== sqt-1, Cuticle collagen sqt-1 in Caenorhabditis elegans ==

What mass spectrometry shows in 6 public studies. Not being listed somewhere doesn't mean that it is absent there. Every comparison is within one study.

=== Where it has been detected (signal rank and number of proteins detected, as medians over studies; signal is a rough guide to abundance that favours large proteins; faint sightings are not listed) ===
L4 larva  rank 1400 of 6000 (1 study)
young adult  rank 2300 of 5200 (2 studies, 1100 to 3600)
whole body  rank 3300 of 5200 (3 studies, 1600 to 3300)

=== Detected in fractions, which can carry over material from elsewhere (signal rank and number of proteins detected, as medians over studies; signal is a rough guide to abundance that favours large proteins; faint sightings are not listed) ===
L4 larva, mitochondria  rank 1400 of 5900 (1 study)

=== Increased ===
L3 larvae (exiting dauer) vs dauer larvae — whole daf-2(e1370) mutant Caenorhabditis elegans larvae — quantified only in L3 larva (n=3)
tif-1A RNAi vs control RNAi at adult day 12 — whole adult Caenorhabditis elegans worms fed E. coli HT115 — 3.4x (n=5)

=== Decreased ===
adult day 12 vs adult day 2, both control RNAi — whole adult Caenorhabditis elegans worms fed E. coli HT115 — 4.4x (n=5)
cisplatin (300 ug/ml, 6 h) vs untreated, in sek-1 mutants — 1-day-old adult Caenorhabditis elegans sek-1 mutant worms — 3x (n=4)